**EGK_07399, Protein AMBP in Macaca mulatta**

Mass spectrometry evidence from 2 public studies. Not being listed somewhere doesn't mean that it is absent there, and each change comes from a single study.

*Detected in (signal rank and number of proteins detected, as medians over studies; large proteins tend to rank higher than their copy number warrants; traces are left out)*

carotid artery: no. 230 of 4500 (1 study)
aortic arch: no. 270 of 4800 (1 study)

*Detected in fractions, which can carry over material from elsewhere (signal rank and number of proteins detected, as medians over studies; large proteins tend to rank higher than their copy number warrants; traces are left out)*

blood plasma, depleted of abundant proteins: no. 48 of 300 (1 study)

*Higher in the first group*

aortic arch of female rhesus macaques; elderly (23-27 years) vs juvenile (3 years): 3.7x (n=4)